Canis lupus TMEM165 Transmembrane protein 165

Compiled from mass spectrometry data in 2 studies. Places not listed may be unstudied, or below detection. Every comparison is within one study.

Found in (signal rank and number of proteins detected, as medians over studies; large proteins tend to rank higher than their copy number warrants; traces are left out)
  endothelial colony-forming cells  no. 2700 of 7200 (1 study)

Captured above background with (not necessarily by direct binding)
  claudin 10b pull-down vs GFP alone — anti-GFP pull-downs from MDCK-C7 cells expressing tagged human claudins or GFP — 4.1× (n=4)
  claudin 11 pull-down vs GFP alone — anti-GFP pull-downs from MDCK-C7 cells expressing tagged human claudins or GFP — 4.3× (n=4)
  claudin 12 pull-down vs GFP alone — anti-GFP pull-downs from MDCK-C7 cells expressing tagged human claudins or GFP — 9.2× (n=4)
  claudin 15 pull-down vs GFP alone — anti-GFP pull-downs from MDCK-C7 cells expressing tagged human claudins or GFP — 3.1× (n=4); this study has 4 more such comparisons